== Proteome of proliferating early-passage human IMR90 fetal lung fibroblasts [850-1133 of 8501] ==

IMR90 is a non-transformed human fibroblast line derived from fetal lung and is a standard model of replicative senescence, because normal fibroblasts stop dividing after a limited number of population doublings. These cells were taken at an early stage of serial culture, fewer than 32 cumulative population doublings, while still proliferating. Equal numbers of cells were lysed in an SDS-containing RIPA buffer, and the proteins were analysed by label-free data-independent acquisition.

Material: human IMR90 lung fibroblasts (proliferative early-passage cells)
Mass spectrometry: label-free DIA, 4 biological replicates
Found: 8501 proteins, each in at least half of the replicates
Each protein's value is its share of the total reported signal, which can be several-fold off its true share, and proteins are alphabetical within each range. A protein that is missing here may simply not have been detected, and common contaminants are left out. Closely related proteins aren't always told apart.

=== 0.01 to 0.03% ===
AARS1 (Alanine--tRNA ligase, cytoplasmic); ABCE1 (ATP-binding cassette sub-family E member 1); ABCF2 (ATP-binding cassette sub-family F member 2); ACAT2 (Acetyl-CoA acetyltransferase, cytosolic); ACO1 (Cytoplasmic aconitate hydratase); ACOT7 (Cytosolic acyl coenzyme A thioester hydrolase); ACTL6A (Actin-like protein 6A); AFG2A (ATPase family gene 2 protein homolog A).
AHSA1 (Activator of 90 kDa heat shock protein ATPase homolog 1); AK1 (Adenylate kinase isoenzyme 1); AKAP13 (A-kinase anchor protein 13); ALDH9A1 (4-trimethylaminobutyraldehyde dehydrogenase); ANO10 (Anoctamin-10); ANP32A (Acidic leucine-rich nuclear phosphoprotein 32 family member A); AP1G1 (AP-1 complex subunit gamma-1); APEX1 (DNA repair nuclease/redox regulator APEX1).
ARHGAP1 (Rho GTPase-activating protein 1); ARHGAP23 (Rho GTPase-activating protein 23); ARL6IP5 (PRA1 family protein 3); ARL8A (ADP-ribosylation factor-like protein 8A); ARPC5L (Actin-related protein 2/3 complex subunit 5-like protein); ASCC1 (Activating signal cointegrator 1 complex subunit 1); ATP5F1D (ATP synthase F(1) complex subunit delta, mitochondrial); ATP5MF-PTCD1 (Pentatricopeptide repeat-containing protein 1, mitochondrial).
ATP5MG (ATP synthase F(0) complex subunit g, mitochondrial); ATP5PB (ATP synthase peripheral stalk subunit b, mitochondrial); B2M (Beta-2-microglobulin); BANF1 (Barrier-to-autointegration factor); BCAP31 (B-cell receptor-associated protein 31); BCLAF1 (Bcl-2-associated transcription factor 1); BLVRB (Flavin reductase (NADPH)); BUB3 (Mitotic checkpoint protein BUB3).
BZW2 (eIF5-mimic protein 1); CADM1 (Cell adhesion molecule 1); CAPN1 (Calpain-1 catalytic subunit); CARHSP1 (Calcium-regulated heat-stable protein 1); CBX5 (Chromobox protein homolog 5); CCN2 (CCN family member 2); CD9 (CD9 antigen); CDK13 (Cyclin-dependent kinase 13).
CDK14 (Cyclin-dependent kinase 14); CERS2 (Ceramide synthase 2); CHORDC1 (Cysteine and histidine-rich domain-containing protein 1); CKB (Creatine kinase B-type); CMPK1 (UMP-CMP kinase); CNRIP1 (CB1 cannabinoid receptor-interacting protein 1); COLGALT1 (Procollagen galactosyltransferase 1); COPS7B (COP9 signalosome complex subunit 7b).
COX6C (Cytochrome c oxidase subunit 6C); CPNE1 (Copine-1); CRTAP (Cartilage-associated protein); CSDE1 (Cold shock domain-containing protein E1); CSNK2B (Casein kinase II subunit beta); CSPG4 (Chondroitin sulfate proteoglycan 4); CSRP2 (Cysteine and glycine-rich protein 2); CTNNA1 (Catenin alpha-1).
CTNNB1 (Catenin beta-1); CTPS1 (CTP synthase 1); CUL4B (Cullin-4B); CUTA (Protein CutA); DAD1 (Dolichyl-diphosphooligosaccharide--protein glycosyltransferase subunit DAD1); DBNL (Drebrin-like protein); DDX6 (Probable ATP-dependent RNA helicase DDX6); DECR1 (2,4-dienoyl-CoA reductase [(3E)-enoyl-CoA-producing], mitochondrial).
DHCR24 (Delta(24)-sterol reductase); DHCR7 (7-dehydrocholesterol reductase); DIS3 (Exosome complex exonuclease RRP44); DNM2 (Dynamin-2); DNMT1 (DNA (cytosine-5)-methyltransferase 1); DYNC1I2 (Cytoplasmic dynein 1 intermediate chain 2); ECHS1 (Enoyl-CoA hydratase, mitochondrial); EFHD2 (EF-hand domain-containing protein D2).
EGFR (Epidermal growth factor receptor); EIF1AX (Eukaryotic translation initiation factor 1A, X-chromosomal); EIF1B/EIF1 (Eukaryotic translation initiation factor 1b); EIF2S2 (Eukaryotic translation initiation factor 2 subunit 2); EIF3G (Eukaryotic translation initiation factor 3 subunit G); EIF3H (Eukaryotic translation initiation factor 3 subunit H); EIF3K (Eukaryotic translation initiation factor 3 subunit K); EIF3M (Eukaryotic translation initiation factor 3 subunit M).
EIF4E (Eukaryotic translation initiation factor 4E); EIF4G2 (Eukaryotic translation initiation factor 4 gamma 2); EIF5B (Eukaryotic translation initiation factor 5B); ENO3 (Beta-enolase); EPB41L2 (Band 4.1-like protein 2); ERGIC1 (Endoplasmic reticulum-Golgi intermediate compartment protein 1); ERLIN1 (Erlin-1); ERO1A (ERO1-like protein alpha).
ETFA (Electron transfer flavoprotein subunit alpha, mitochondrial); EXOSC10 (Exosome complex component 10); FAM114A1 (Protein NOXP20); FAM3C (Protein FAM3C); FARSB (Phenylalanine--tRNA ligase beta subunit); FEN1 (Flap endonuclease 1); FKBP3 (Peptidyl-prolyl cis-trans isomerase FKBP3); FKBP4 (Peptidyl-prolyl cis-trans isomerase FKBP4).
FKBP9 (Peptidyl-prolyl cis-trans isomerase FKBP9); FTL (Ferritin light chain); GALNT2 (Polypeptide N-acetylgalactosaminyltransferase 2); GART (Trifunctional purine biosynthetic protein adenosine-3); GET3 (ATPase GET3); GLRX3 (Glutaredoxin-3); GNG12 (Guanine nucleotide-binding protein G(I)/G(S)/G(O) subunit gamma-12); GNS (N-acetylglucosamine-6-sulfatase).
GPX8 (Probable glutathione peroxidase 8); GSR (Glutathione reductase, mitochondrial); GSTM3 (Glutathione S-transferase Mu 3); GYG1 (Glycogenin-1); HACD3 (Very-long-chain (3R)-3-hydroxyacyl-CoA dehydratase 3); HARS1 (Histidine--tRNA ligase, cytoplasmic); HARS2 (Histidine--tRNA ligase, mitochondrial); HBS1L (HBS1-like protein).
HDAC1 (Histone deacetylase 1); HDAC6 (Protein deacetylase HDAC6); HDGF (Hepatoma-derived growth factor); HERC4 (Probable E3 ubiquitin-protein ligase HERC4); HIBCH (3-hydroxyisobutyryl-CoA hydrolase, mitochondrial); HSD17B4 (Peroxisomal multifunctional enzyme type 2); IDH2 (Isocitrate dehydrogenase [NADP], mitochondrial); IGF2R (Cation-independent mannose-6-phosphate receptor).
ILK (Scaffold protein ILK); IMMT (MICOS complex subunit MIC60); IQGAP3 (Ras GTPase-activating-like protein IQGAP3); ITCH (E3 ubiquitin-protein ligase Itchy homolog); ITGA3 (Integrin alpha-3); ITGA5 (Integrin alpha-5); KDELR1 (ER lumen protein-retaining receptor 1); KIF5B (Kinesin-1 heavy chain).
KPNA3 (Importin subunit alpha-4); KRAS (GTPase KRas); LARP7 (La-related protein 7); LOX (Protein-lysine 6-oxidase); LOXL2 (Lysyl oxidase homolog 2); LRP1 (Prolow-density lipoprotein receptor-related protein 1); LRPPRC (Leucine-rich PPR motif-containing protein, mitochondrial); LRRC47 (Leucine-rich repeat-containing protein 47).
M6PR (Cation-dependent mannose-6-phosphate receptor); MAGOH (Protein mago nashi homolog); MANF (Mesencephalic astrocyte-derived neurotrophic factor); MAPK1 (Mitogen-activated protein kinase 1); MARS1 (Methionine--tRNA ligase, cytoplasmic); MAT2B (Methionine adenosyltransferase 2 subunit beta); MBOAT7 (Membrane-bound acylglycerophosphatidylinositol O-acyltransferase MBOAT7); MCM3 (DNA replication licensing factor MCM3).
MCM3AP (Germinal-center associated nuclear protein); MCM5 (DNA replication licensing factor MCM5); MCM6 (DNA replication licensing factor MCM6); MCTS1 (Malignant T-cell-amplified sequence 1); MDC1 (Mediator of DNA damage checkpoint protein 1); MFN1 (Mitofusin-1); MIOS (GATOR2 complex protein MIOS); MNAT1 (CDK-activating kinase assembly factor MAT1).
MTAP (S-methyl-5'-thioadenosine phosphorylase); MTCH1 (Mitochondrial carrier homolog 1); MTCH2 (Mitochondrial carrier homolog 2); MTPN (Myotrophin); NAA15 (N-alpha-acetyltransferase 15, NatA auxiliary subunit); NAE1 (NEDD8-activating enzyme E1 regulatory subunit); NAGK (N-acetyl-D-glucosamine kinase); NANS (N-acetylneuraminate-9-phosphate synthase).
NCAPG (Condensin complex subunit 3); NEXN (Nexilin); NOC3L (Nucleolar complex protein 3 homolog); NOP58 (Nucleolar protein 58); NPTN (Neuroplastin); NSF (Vesicle-fusing ATPase); OTUB1 (Ubiquitin thioesterase OTUB1); OXSR1 (Serine/threonine-protein kinase OSR1).
P3H1 (Prolyl 3-hydroxylase 1); P4HA1 (Prolyl 4-hydroxylase subunit alpha-1); PAFAH1B1 (Platelet-activating factor acetylhydrolase IB subunit beta); PAFAH1B3 (Platelet-activating factor acetylhydrolase IB subunit alpha1); PAK2 (Serine/threonine-protein kinase PAK 2); PALLD (Palladin); PARP1 (Poly [ADP-ribose] polymerase 1); PARP4 (Protein mono-ADP-ribosyltransferase PARP4).
PARVA (Alpha-parvin); PCMT1 (Protein-L-isoaspartate(D-aspartate) O-methyltransferase); PCYT2 (Ethanolamine-phosphate cytidylyltransferase); PDCD5 (Programmed cell death protein 5); PDGFRA (Platelet-derived growth factor receptor alpha); PDHA1 (Pyruvate dehydrogenase E1 component subunit alpha, somatic form, mitochondrial); PEAK1 (Inactive tyrosine-protein kinase PEAK1); PFDN2 (Prefoldin subunit 2).
PGK2 (Phosphoglycerate kinase 2); PGM3 (Phosphoacetylglucosamine mutase); PICALM (Phosphatidylinositol-binding clathrin assembly protein); PLOD3 (Multifunctional procollagen lysine hydroxylase and glycosyltransferase LH3); PLP2 (Proteolipid protein 2); PM20D2 (Xaa-Arg dipeptidase); PMPCA (Mitochondrial-processing peptidase subunit alpha); PPM1A (Protein phosphatase 1A).
PPM1G (Protein phosphatase 1G); PPP1CB (Serine/threonine-protein phosphatase); PPP2R1B (Serine/threonine-protein phosphatase 2A 65 kDa regulatory subunit A beta isoform); PPP5C (Serine/threonine-protein phosphatase 5); PPP6R1 (Serine/threonine-protein phosphatase 6 regulatory subunit 1); PPP6R3 (Serine/threonine-protein phosphatase 6 regulatory subunit 3); PRKACA (cAMP-dependent protein kinase catalytic subunit alpha); PRMT5 (Protein arginine N-methyltransferase 5).
PRPS1 (ribose-phosphate diphosphokinase); PSAT1 (Phosphoserine aminotransferase); PSIP1 (PC4 and SFRS1-interacting protein); PSMA2 (Proteasome subunit alpha type-2); PSMC6 (26S proteasome regulatory subunit 10B); PSMD11 (26S proteasome non-ATPase regulatory subunit 11); PSMD12 (26S proteasome non-ATPase regulatory subunit 12); PSMD4 (26S proteasome non-ATPase regulatory subunit 4).
PSME3 (Proteasome activator complex subunit 3); PTGES3 (Prostaglandin E synthase 3); PUF60 (Poly(U)-binding-splicing factor PUF60); RAP1B (RAP1B, member of RAS oncogene family); RBM14 (RNA-binding protein 14); RPL26L1 (Ribosomal protein uL24-like); RPP14 (Ribonuclease P protein subunit p14); RRM1 (Ribonucleoside-diphosphate reductase large subunit).
RSU1 (Ras suppressor protein 1); RUVBL1 (RuvB-like 1); RUVBL2 (RuvB-like 2); SAE1 (SUMO-activating enzyme subunit 1); SAMM50 (Sorting and assembly machinery component 50 homolog); SAP18 (Histone deacetylase complex subunit SAP18); SARS1 (Serine--tRNA ligase, cytoplasmic); SBDS (Ribosome maturation protein SBDS).
SCCPDH (Saccharopine dehydrogenase-like oxidoreductase); SCRN1 (Secernin-1); SEC11A (Signal peptidase complex catalytic subunit SEC11A); SEC24D (Protein transport protein Sec24D); SERPINB1 (Leukocyte elastase inhibitor); SERPINB6 (Serpin B6); SF1 (Splicing factor 1); SF3B2 (Splicing factor 3B subunit 2).
SFXN1 (Sideroflexin-1); SH3GL1 (Endophilin-A2); SLC25A1 (Tricarboxylate transport protein, mitochondrial); SLC2A1 (Solute carrier family 2, facilitated glucose transporter member 1); SMC1A (Structural maintenance of chromosomes protein 1A); SNU13 (NHP2-like protein 1); SOAT1 (Sterol O-acyltransferase 1); SOD2 (Superoxide dismutase [Mn], mitochondrial).
SPARC (SPARC); SPCS3 (Signal peptidase complex subunit 3); SPTBN1 (Spectrin beta chain, non-erythrocytic 1); SRSF10 (Serine/arginine-rich splicing factor 10); SSBP1 (Single-stranded DNA-binding protein, mitochondrial); SSR3 (Translocon-associated protein subunit gamma); SSRP1 (FACT complex subunit SSRP1); TARDBP (TAR DNA-binding protein 43).
TAX1BP3 (Tax1-binding protein 3); TBCB (Tubulin-folding cofactor B); TIPRL (TIP41-like protein); TM9SF2 (Transmembrane 9 superfamily member 2); TM9SF3 (Transmembrane 9 superfamily member 3); TMA7 (Translation machinery-associated protein 7); TMCO1 (Calcium load-activated calcium channel); TMEM43 (Transmembrane protein 43).
TMX3 (Protein disulfide-isomerase TMX3); TOMM34 (Mitochondrial import receptor subunit TOM34); TPP2 (Tripeptidyl-peptidase 2); TRAFD1 (TRAF-type zinc finger domain-containing protein 1); TRIM25 (E3 ubiquitin/ISG15 ligase TRIM25); TRIO (Triple functional domain protein); TSN (Translin); TSPAN3 (Tetraspanin-3).
TSPO (Translocator protein); TTYH3 (Protein tweety homolog 3); TWF1 (Twinfilin-1); TXLNA (Alpha-taxilin); TXNL1 (Thioredoxin-like protein 1); UBAP2L (Ubiquitin-associated protein 2-like); UBE2I (SUMO-conjugating enzyme UBC9); UGP2 (UTP--glucose-1-phosphate uridylyltransferase).
UQCRC2 (Cytochrome b-c1 complex subunit 2, mitochondrial); USO1 (General vesicular transport factor p115); USP14 (Ubiquitin carboxyl-terminal hydrolase 14); USP15 (Ubiquitin carboxyl-terminal hydrolase 15); VASP (Vasodilator-stimulated phosphoprotein); VPS11 (Vacuolar protein sorting-associated protein 11 homolog); VPS26A (Vacuolar protein sorting-associated protein 26A); VPS28 (Vacuolar protein sorting-associated protein 28 homolog).
VPS29 (Vacuolar protein sorting-associated protein 29); WDR3 (WD repeat-containing protein 3); ZBTB38 (Zinc finger and BTB domain-containing protein 38); ZW10 (Centromere/kinetochore protein zw10 homolog).